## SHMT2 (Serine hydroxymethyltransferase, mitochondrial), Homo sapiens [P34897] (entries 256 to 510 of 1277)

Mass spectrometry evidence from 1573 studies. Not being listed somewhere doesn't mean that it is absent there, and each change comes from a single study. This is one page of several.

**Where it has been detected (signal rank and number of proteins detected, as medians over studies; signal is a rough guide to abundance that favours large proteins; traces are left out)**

  AML cells: #300 of 5800 (4 studies, 150 to 610)
  placenta barrier model: #340 of 7000 (1 study)
  ReN-derived astrocytes: #190 of 2300 (1 study)
  LPS141 cells: #330 of 6600 (1 study)
  SK-N-BE(2) cells (Homo sapiens with Human alphaherpesvirus 3): #300 of 5600 (1 study)
  naive pluripotent stem cells: #260 of 4300 (1 study)
  U-937 cells: #280 of 4900 (7 studies, 140 to 1300)
  SKM-1 cells: #310 of 6000 (1 study)
  NT2 cells: #320 of 6100 (2 studies, 260 to 380)
  MCF7 cells: #260 of 4100 (38 studies, middle half 180 to 380)
  HFFF2 cells (Homo sapiens with Human betaherpesvirus 5): #340 of 6800 (1 study)
  KG-1 cells: #320 of 6000 (1 study)
  K562 cells: #320 of 5900 (24 studies, middle half 200 to 420)
  HT-1080 cells: #300 of 5000 (5 studies, 180 to 380)
  epithelial cells: #220 of 2900 (1 study)
  HT-29 cells: #350 of 7100 (6 studies, 250 to 550)
  GP2d cells: #330 of 6200 (1 study)
  glioma stem cells: #350 of 7000 (3 studies, 280 to 590)
  keratinocytes: #270 of 4100 (6 studies, 180 to 490)
  UM-UC-3 cells: #270 of 4100 (2 studies, 270 to 280)
  brainstem organoids: #230 of 3000 (1 study)
  myotubes: #210 of 2500 (3 studies, 140 to 560)
  SCC-25 cells: #240 of 3300 (1 study)
  pericytes (Homo sapiens with Human immunodeficiency virus 1 with Severe acute respiratory syndrome coronavirus 2): #340 of 6500 (1 study)
  A549-hACE2 cells (Homo sapiens with Severe acute respiratory syndrome coronavirus 2): #350 of 6700 (1 study)
  paraganglioma: #250 of 3500 (1 study)
  cancer cell lines: #360 of 6900 (2 studies, 350 to 360)
  NCI-H1650 cells: #250 of 3300 (1 study)
  A549-hACE2 cells: #350 of 6700 (1 study)
  pericytes (Homo sapiens with Severe acute respiratory syndrome coronavirus 2): #350 of 6500 (1 study)
  SUM159PT cells: #320 of 5600 (6 studies, 150 to 400)
  AGS cells: #310 of 5300 (3 studies, 240 to 400)
  1BR3-hTERT cells: #370 of 7400 (1 study)
  2102Ep cells: #240 of 3200 (1 study)
  colorectal cancer organoids: #290 of 4600 (4 studies, 65 to 490)
  SK-N-SH cells (Homo sapiens with West Nile virus): #240 of 3200 (1 study)
  HSB-2 cells: #250 of 3300 (1 study)
  MV4-11 cells: #350 of 6300 (6 studies, 200 to 1400)
  kidney tubulointerstitium: #360 of 6800 (1 study)
  WPMY-1 cells: #240 of 3100 (1 study)
  RD cells (Homo sapiens with Enterovirus A71): #220 of 2600 (1 study)
  intrahepatic cholangiocarcinoma cell lines: #230 of 2700 (1 study)
  cerebral organoids: #320 of 5400 (9 studies, middle half 230 to 530)
  MDA-MB-231 cells: #280 of 4200 (39 studies, middle half 210 to 440)
  UT-7 cells: #340 of 5900 (1 study)
  iPSC-derived midbrain progenitor cells: #360 of 6700 (1 study)
  prostate tumor orthograft (Homo sapiens with Mus musculus): #240 of 3000 (1 study)
  IMR-32 cells: #250 of 3200 (1 study)
  C1R cells: #210 of 2200 (1 study)
  SK-N-SH cells (Homo sapiens with Japanese encephalitis virus): #250 of 3200 (1 study)
  OVCAR-8 cells: #350 of 6000 (3 studies, 330 to 450)
  T-ALL cells: #310 of 4800 (2 studies, 280 to 340)
  fibroblasts (Homo sapiens with human cytomegalovirus): #370 of 6600 (1 study)
  Flp-In 293 cells: #400 of 7700 (1 study)
  A-498 cells: #330 of 5300 (2 studies, 300 to 360)
  SK-HEP-1 cells: #270 of 3600 (1 study)
  hepatocyte spheroids: #260 of 3200 (3 studies, 190 to 380)
  colon organoids: #260 of 3300 (3 studies, 140 to 740)
  SUP-T1 cells: #240 of 2700 (2 studies, 160 to 310)
  ovarian tumor: #390 of 7300 (3 studies, 350 to 800)
  A549 cells (Homo sapiens with Influenza A virus): #380 of 7100 (4 studies, 220 to 590)
  MOLM-13 cells: #320 of 4800 (4 studies, 230 to 490)
  ES-2 cells: #320 of 4800 (1 study)
  KURAMOCHI cells: #330 of 5100 (1 study)
  T cells: #280 of 3700 (7 studies, 58 to 880)
  SCaBER cells: #340 of 5400 (1 study)
  HFF cells infected with parasites (Toxoplasma gondii with Homo sapiens): #290 of 4000 (1 study)
  oocytes: #200 of 1900 (1 study)
  Huh1 cells: #360 of 5900 (2 studies, 240 to 480)
  MIA PaCa-2 cells: #330 of 5100 (13 studies, middle half 240 to 500)
  induced neurons: #360 of 5900 (5 studies, 120 to 1000)
  kidney tubules: #330 of 5000 (1 study)
  BxPC-3 cells: #270 of 3300 (3 studies, 270 to 320)
  2-cell embryo: #360 of 6100 (1 study)
  Caco-2 cells (Homo sapiens with Severe acute respiratory syndrome coronavirus 2): #330 of 5100 (4 studies, 210 to 370)
  MM6 cells: #360 of 5900 (1 study)
  NB1 cells: #430 of 8300 (2 studies, 310 to 550)
  Mono-Mac-6 cells: #360 of 6000 (1 study)
  A673 cells: #360 of 5900 (2 studies, 330 to 400)
  Hs 578T cells: #350 of 5600 (2 studies, 220 to 480)
  bone marrow mesenchymal stem cells: #300 of 4000 (3 studies, 240 to 530)
  U1 cells (Homo sapiens with Human immunodeficiency virus 1): #380 of 6400 (1 study)
  iPSC-derived neurons: #390 of 6800 (6 studies, 150 to 1000)
  CHP-212 cells: #210 of 1900 (1 study)
  fibroblasts: #360 of 5700 (6 studies, 160 to 920)
  lentoid bodies: #440 of 8700 (1 study)
  ACH-3P cells: #240 of 2600 (1 study)
  SH-SY5Y cells: #400 of 7100 (15 studies, middle half 250 to 540)
  MCF10A cells: #280 of 3400 (11 studies, middle half 180 to 310)
  NUGC cells: #230 of 2200 (1 study)
  hematopoietic stem cells: #280 of 3500 (1 study)
  intestinal epithelial cell monolayers: #360 of 5500 (1 study)
  CCRF-CEM cells: #290 of 3600 (1 study)
  MKN cells: #230 of 2200 (1 study)
  U251 cells: #360 of 5400 (3 studies, 140 to 400)
  MFM223 and MDA-MB-231 cells: #410 of 6900 (1 study)
  SiHa cells (Homo sapiens with Human papillomavirus type 16): #310 of 3900 (1 study)
  HFF-1 cells (Homo sapiens with Human betaherpesvirus 5): #350 of 5100 (1 study)
  LGG275 astrocytoma cells: #360 of 5300 (1 study)
  ECRF24 cells: #280 of 3300 (1 study)
  U2OS cells: #340 of 4800 (20 studies, middle half 200 to 420)
  CuFi-5 cells: #300 of 3700 (1 study)
  H226 cells: #280 of 3100 (1 study)
  RPE1 cells: #280 of 3000 (5 studies, 170 to 600)
  Patu-T cells: #260 of 2800 (1 study)
  bone marrow mesenchymal stromal cells: #350 of 4800 (2 studies, 320 to 370)
  A431/CCKBR cells: #300 of 3500 (1 study)
  TEX cells: #410 of 6800 (1 study)
  skin tumor: #400 of 6500 (1 study)
  imBMEP-A cells: #300 of 3500 (1 study)
  MelJuSo cells: #360 of 5000 (2 studies, 190 to 520)
  MSTO-211H spheroids: #96 of 360 (1 study)
  ventricular zone: #260 of 2600 (1 study)
  transplanted colon organoids: #350 of 4700 (1 study)
  amniotic fluid cells: #270 of 2700 (1 study)
  OSU-CLL cells: #150 of 840 (1 study)
  CD34+ bone marrow cells: #330 of 4100 (1 study)
  HPDE cells: #260 of 2500 (1 study)
  IGROV1 cells: #370 of 5200 (1 study)
  RC-K8 cells: #460 of 7800 (1 study)
  HBEC3-KT cells: #350 of 4600 (1 study)
  A375R cells: #390 of 5600 (1 study)
  osteoblasts: #440 of 7100 (1 study)
  trophectoderm-like cells: #480 of 8600 (1 study)
  induced regulatory T cells: #310 of 3500 (1 study)
  pluripotent stem cell-derived neurons: #330 of 4100 (1 study)
  H292 cells: #210 of 1700 (1 study)
  HK-2 cells (Homo sapiens with Severe acute respiratory syndrome coronavirus 2): #350 of 4300 (1 study)
  valve interstitial cells: #460 of 7600 (1 study)
  451Lu cells: #330 of 4000 (1 study)
  Tig120 fibroblasts: #310 of 3500 (1 study)
  WM989-A6-G3 cells: #90 of 280 (1 study)
  iPSC-derived astrocytes (Homo sapiens with JC polyomavirus): #470 of 7600 (1 study)
  RCC4 cells: #430 of 6300 (1 study)
  A549 cells: #420 of 6200 (31 studies, middle half 340 to 520)
  ChiPS4 cells: #340 of 3900 (1 study)
  HFFF-TERT fibroblasts (Homo sapiens with human cytomegalovirus): #410 of 5800 (1 study)
  triple-negative breast cancer cells: #260 of 2300 (1 study)
  NCI-H2030 cells: #410 of 5600 (2 studies, 350 to 470)
  SW1990 cells: #460 of 7000 (1 study)
  neuroblastoma cells: #220 of 1600 (3 studies, 210 to 270)
  THP-1 macrophages: #310 of 3200 (11 studies, middle half 260 to 400)
  HCC1937 cells: #350 of 4100 (1 study)
  OCI-AML3 cells: #360 of 4300 (3 studies, 260 to 1300)
  Caco-2 cells: #370 of 4500 (7 studies, 200 to 920)
  SNU-423 cells: #450 of 6600 (1 study)
  naive B cells: #320 of 3300 (2 studies, 290 to 350)
  SEM cells: #500 of 8100 (1 study)
  brain microvascular endothelial cells: #390 of 4900 (5 studies, 310 to 760)
  endothelial cells: #290 of 2700 (2 studies, 220 to 350)
  dermal lymphatic endothelial cells: #380 of 4600 (1 study)
  A549 cells (Homo sapiens with Severe acute respiratory syndrome coronavirus 2): #360 of 4100 (4 studies, 250 to 840)
  olfactory neuroepithelial cells: #300 of 2900 (1 study)
  germinal vesicle oocytes: #440 of 6000 (1 study)
  THP-1 cells (Homo sapiens with Mycobacterium marinum): #310 of 3100 (1 study)
  CD34+ hematopoietic stem/progenitor cells: #470 of 7000 (1 study)
  HPB-ALL cells: #320 of 3200 (1 study)
  AC16 cells (Homo sapiens with Severe acute respiratory syndrome coronavirus 2): #370 of 4400 (1 study)
  CaOV3 cells: #400 of 5000 (1 study)
  THP-1 macrophages (Homo sapiens with Vaccinia virus): #480 of 7200 (1 study)
  bronchial epithelial cells: #350 of 3700 (3 studies, 340 to 480)
  prostate cancer organoids: #480 of 7100 (1 study)
  peripheral blood AML blasts: #430 of 5500 (1 study)
  peripheral blood leukemia cells: #430 of 5600 (3 studies, 400 to 450)
  NCI-H929 cells: #530 of 8500 (1 study)
  colorectal adenoma: #420 of 5200 (2 studies, 400 to 430)
  skin-derived mast cells: #370 of 4100 (1 study)
  PeTa cells: #350 of 3700 (1 study)
  OKF6/TERT1 cells: #370 of 4100 (1 study)
  HFFF-TERT fibroblasts: #480 of 6900 (2 studies, 410 to 560)
  neuroepithelial stem cells: #330 of 3200 (1 study)
  VCaP cells: #460 of 6300 (2 studies, 360 to 570)
  cancer-associated fibroblasts: #480 of 6700 (2 studies, 370 to 590)
  RPTEC/TERT1 cells: #340 of 3300 (2 studies, 320 to 350)
  NCM460 cells: #220 of 1300 (1 study)
  H1944 cells: #300 of 2700 (1 study)
  stem cell-derived islets: #400 of 4700 (1 study)
  iPSC-derived macrophages: #400 of 4500 (4 studies, 200 to 580)
  GAMG cells: #500 of 7000 (2 studies, 470 to 520)
  BJ-5ta cells: #480 of 6400 (1 study)
  bronchial epithelial cells (Homo sapiens with Severe acute respiratory syndrome coronavirus 2): #440 of 5400 (1 study)
  H1299 cells: #510 of 7300 (3 studies, 400 to 700)
  SK-N-BE(2)-C cells: #410 of 4700 (1 study)
  BT-474 cells: #460 of 5800 (4 studies, 320 to 590)
  embryoid bodies: #510 of 7200 (1 study)
  hTERT RPE-1 cells: #510 of 7100 (3 studies, 360 to 950)
  brain endothelial cells: #550 of 8500 (1 study)
  NCI-H1568 cells: #510 of 7200 (1 study)
  BEAS-2B cells: #300 of 2500 (3 studies, 160 to 380)
  143B cells: #410 of 4500 (1 study)
  H441 cells: #530 of 7600 (3 studies, 230 to 660)
  microglia: #520 of 7200 (1 study)
  A1847 cells: #400 of 4400 (1 study)
  SKOV3-IP1 cells: #480 of 6300 (1 study)
  HFFF-TERT fibroblasts (Homo sapiens with Vaccinia virus): #510 of 6900 (2 studies, 430 to 590)
  skin organoid epidermis: #520 of 7100 (1 study)
  bone marrow stromal stem cells: #370 of 3700 (1 study)
  liver metastasis: #520 of 7000 (1 study)
  hepatic progenitor cells: #360 of 3400 (1 study)
  pancreas: #370 of 3600 (6 studies, 270 to 1200)
  pelvis bone marrow: #460 of 5500 (1 study)
  A549 cells (Homo sapiens with Simian adenovirus Y25 with Severe acute respiratory syndrome coronavirus 2): #500 of 6400 (1 study)
  HFFF2 cells: #510 of 6700 (1 study)
  JSQ-3 cells: #360 of 3300 (1 study)
  rectal cancer: #400 of 4000 (1 study)
  OMM2.5 cells: #360 of 3400 (1 study)
  iPSC-derived cardiomyocyte differentiation culture: #410 of 4400 (1 study)
  ovarian carcinoma: #420 of 4400 (1 study)
  HFFF-TERT fibroblasts (Homo sapiens with Human betaherpesvirus 5): #530 of 7000 (2 studies, 440 to 620)
  colon goblet cells: #520 of 6800 (1 study)
  bronchial epithelial cells (Homo sapiens with Severe acute respiratory syndrome-related coronavirus): #460 of 5400 (1 study)
  Panc 10.05 cells: #470 of 5500 (1 study)
  A549 cells (Homo sapiens with Influenza B virus): #460 of 5300 (1 study)
  coronary artery endothelial cells: #400 of 3900 (4 studies, 220 to 510)
  hTERT-BJ-5ta fibroblasts: #310 of 2300 (1 study)
  trophectoderm stem cells: #350 of 3000 (1 study)
  SK-N-SH cells (Homo sapiens with Severe acute respiratory syndrome coronavirus 2): #440 of 4600 (1 study)
  regulatory T cells: #360 of 3100 (1 study)
  CHLA-266 cells: #340 of 2700 (1 study)
  JJN-3 cells: #590 of 8400 (1 study)
  cytotrophoblast progenitor cells: #350 of 2900 (1 study)
  SCC13 cells: #430 of 4400 (1 study)
  urothelial cells: #560 of 7500 (1 study)
  Caki-2 cells: #300 of 2100 (2 studies, 270 to 320)
  mesenchymal stem cells: #450 of 4800 (4 studies, 220 to 500)
  WaGa cells (Homo sapiens with Merkel cell polyomavirus): #420 of 4200 (1 study)
  endothelial colony forming cells: #600 of 8300 (1 study)
  stem cell-derived cardiomyocyte aggregates: #410 of 4000 (1 study)
  HepaRG cells: #310 of 2200 (3 studies, 130 to 360)
  MEL202 R625G-DEG cells: #580 of 7900 (1 study)
  luminal progenitor cells: #500 of 5800 (1 study)
  blastocyst: #500 of 5800 (1 study)
  Panc-1 cells: #480 of 5300 (9 studies, middle half 430 to 580)
  HPAC cells: #320 of 2400 (3 studies, 240 to 540)
  iPSC-derived neural cells: #600 of 8300 (1 study)
  occipital artery: #430 of 4200 (1 study)
  gastric tumor tissue: #260 of 1500 (1 study)
  hepatic stellate cells: #530 of 6400 (1 study)
  aortic endothelial cells: #520 of 6100 (2 studies, 430 to 620)
  PC-3 and PC-3M cells: #340 of 2600 (1 study)
  renal proximal tubular epithelial cells: #580 of 7500 (1 study)
  BT-549 cells: #510 of 5900 (4 studies, 250 to 620)
  MUTZ-3 cells: #430 of 4200 (1 study)
  neural stem cell spheroids: #340 of 2600 (1 study)
  liver microtissues: #240 of 1300 (1 study)
  lung endothelial cells: #620 of 8500 (1 study)
  iPSC-derived retinal pigment epithelium: #590 of 7600 (1 study)
  mobilized peripheral blood CD34+ cells: #620 of 8300 (1 study)
  renal proximal tubular epithelial cells (Homo sapiens with BK polyomavirus): #590 of 7500 (1 study)
  urothelial cells (Homo sapiens with BK polyomavirus): #590 of 7500 (1 study)
  hCMEC/D3 cells: #510 of 5500 (2 studies, 410 to 600)
  skin fibroblasts: #430 of 3900 (10 studies, middle half 320 to 670)
  melanoma: #590 of 7300 (3 studies, 310 to 1100)
  BT12 cells: #330 of 2400 (1 study)
  HMEC-1 cells: #400 of 3300 (1 study)